# Metabolites in unstimulated mouse bone marrow-derived macrophages (negative-ion LC-MS)

Bone marrow cells from wild-type mice were differentiated into macrophages with M-CSF from L929-conditioned medium and left unstimulated for 18 h. The cell pellets were extracted in cold methanol/acetonitrile/water and analysed by reversed-phase LC-MS in negative-ion mode. These cells serve as the baseline for experiments in which macrophages engulf heat-killed, 13C-labelled E. coli.

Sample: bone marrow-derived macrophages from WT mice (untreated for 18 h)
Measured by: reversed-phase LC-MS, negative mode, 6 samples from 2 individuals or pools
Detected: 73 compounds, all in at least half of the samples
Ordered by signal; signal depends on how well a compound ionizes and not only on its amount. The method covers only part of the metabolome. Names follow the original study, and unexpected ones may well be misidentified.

Phosphate; Taurine; Palmitic acid; Itaconic acid; Pyrophosphate; Stearic acid; Glutathione; AMP; 4-Hydroxyglutamate semialdehyde; N-Acetylneuraminic acid; Ascorbic acid; Lactic acid; Inosine; Capric acid; Myristic acid; Hypoxanthine; FA 18:1; Ribose 1-phosphate; Lauric acid; Heptanoic acid; Malic acid; IDP; FA 20:4.
Caproic acid; 2-Hydroxyglutaric acid or Citramalic acid; UMP; Glyceraldehyde 3-phosphate or Dihydroxyacetone phosphate; 2-Oxoglutaric acid; N-Formylkynurenine; GMP; Glucose 6-phosphate; Glucose; Succinic acid; Xanthine; Docosapentaenoic acid; 3-Methyl-2-oxobutanoic acid; Pyruvic acid; ADP; 2-Phosphoglyceric acid or 3-Phosphoglyceric acid; Citric acid; Glycerophosphoethanolamine; N-Glycolylneuraminic acid; Hypotaurine; Asparagine; Docosahexaenoic acid; Adenine.
FA 16:1; ADP-ribose; EPA; Linoleic acid; UDP-N-acetylglucosamine; IMP; UDP-glucose; Dihomo-gamma-linolenic acid; CMP-N-acetylneuraminic acid; Oxaloacetic acid; Glycerol 3-phosphate; Phosphocreatine; Maltose; Cytidine; Uric acid; Fumaric acid; GDP; dTMP; FA 14:1; N-Acetylmethionine; gamma-Glutamyl-gamma-aminobutyric acid; Sedoheptulose 1-phosphate; Adenosine.
Fructose 1,6-bisphosphate; Serotonin; Carnosine; Dehydroascorbic acid.

Phosphate, taurine and saturated fatty acids lead the list. Taurine is a major intracellular osmolyte in macrophages. Itaconate, which macrophages make from cis-aconitate through ACOD1, also ranks high even without stimulation.